Title: Leprot (Leptin receptor gene-related protein), Mus musculus

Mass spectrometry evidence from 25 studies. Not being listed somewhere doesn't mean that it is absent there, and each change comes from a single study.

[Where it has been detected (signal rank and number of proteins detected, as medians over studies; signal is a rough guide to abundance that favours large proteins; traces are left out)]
- splenic red pulp macrophages	rank 1300 of 6400 (1 study)
- peritoneal macrophages	rank 2000 of 6800 (1 study)
- cultured microglia	rank 2600 of 7000 (1 study)
- spinal cord stem cell cultures	rank 3300 of 7700 (1 study)
- skeletal muscle	rank 2600 of 4600 (1 study)
- primary neurons	rank 4600 of 9200 (1 study)
- spleen	rank 4400 of 7900 (2 studies, 4200 to 4600)
- lung	rank 4700 of 8200 (2 studies, 4200 to 5200)
- BV-2 cells	rank 4800 of 8100 (1 study)
- intestinal epithelial cells	rank 4500 of 7300 (1 study)
- microglia	rank 4800 of 7400 (3 studies, 1700 to 5900)
- kidney	rank 4600 of 6600 (1 study)
- embryonic fibroblasts	rank 5400 of 9000 (1 study)
- visceral adipose tissue	rank 5300 of 8700 (1 study)
- spinal cord macrophages	rank 5300 of 8400 (1 study)
- thoracic aorta	rank 5200 of 7900 (1 study)
- subcutaneous adipose tissue	rank 5700 of 8700 (1 study)
- kidney glomerulus	rank 6000 of 8800 (1 study)

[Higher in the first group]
- Compound 27 Elovl1 inhibitor (7 days) vs vehicle — membrane fraction of bone marrow cells from INR leukemic mice co-cultured with bone marrow endothelial cells — 1.6x (n=3)
- CD3/CD28 activation for 48 h vs non-stimulated, empty vector — primary CD4+ T cells from mice transduced with an empty vector — 1.9x (n=4)
- CD3/CD28 stimulation for 48 h vs not stimulated, Foxk1 knockout — CD8+ T cells from wild-type mice — 2x (n=4)
- CYLD-deficient vs wild-type, day 3 of reprogramming — mouse embryonic fibroblasts and early iPSC colonies during reprogramming with Yamanaka factors — 2.3x (n=3)
- Lrrc58 siRNA B vs scramble siRNA — primary hepatocytes isolated from mouse liver, cultured — 1.6x (n=5)
- hepatocyte Tsc1 knockout with RagA GTP vs wild type — livers of adult female mice after 24 h fasting — 1.4x (n=4)
- 450 mOsm/l medium vs 350 mOsm/l control, both at 37 °C — quiescent primary lung fibroblasts from mice, grown to confluence in culture — 1.5x (n=2)
- low arginine vs normal arginine medium, both with GCN2iB — mouse MBEC4 brain microvascular endothelial cells — 1.9x (n=3)

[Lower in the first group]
- anti-CD40 + IL-4 (40 h) vs naive — B cells purified from lymph nodes of adult C57BL/6 mice — 2.5x (n=3)
- anti-IgM + anti-CD40 (40 h) vs naive — B cells purified from lymph nodes of adult C57BL/6 mice — 2.6x (n=3)
- anti-IgM + anti-CD40 + IL-4 (40 h) vs naive — B cells purified from lymph nodes of adult C57BL/6 mice — 3.1x (n=3)
- 4 weeks vs 1 week of age — brain of C57BL/6J mice — 2.8x (n=9)
- day 3 vs day 0 of reprogramming, wild-type — mouse embryonic fibroblasts and early iPSC colonies during reprogramming with Yamanaka factors — 2.5x (n=3)
- day 3 vs day 0 of reprogramming, CYLD-deficient — mouse embryonic fibroblasts and early iPSC colonies during reprogramming with Yamanaka factors — 1.5x (n=3)
- Psmb7 knockout vs ROSA control knockout, both stimulated with LPS — RAW264.7-Dox-Cas9 mouse macrophage cells with Cas9 induced by doxycycline — 1.8x (n=3)
- high-fat diet in low responders vs control diet — visceral white adipose tissue of adult male C57BL/6 mice — 1.8x (n=6)